# Glyoxalase family protein, expressed (LOC_Os03g45720), Oryza sativa

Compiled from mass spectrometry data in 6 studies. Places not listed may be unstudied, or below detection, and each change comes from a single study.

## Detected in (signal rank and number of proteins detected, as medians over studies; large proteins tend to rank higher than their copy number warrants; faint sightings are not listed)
- leaf	#890 of 2900 (3 studies, 840 to 3000)
- shoot	#1400 of 4300 (1 study)
- leaf (Oryza sativa with Magnaporthe oryzae)	#1000 of 2300 (1 study)
- anther	#860 of 1600 (1 study)
- shoot (Oryza sativa with Rhizoctonia solani)	#1400 of 4300 (1 study)
- seedling	#1500 of 4200 (1 study)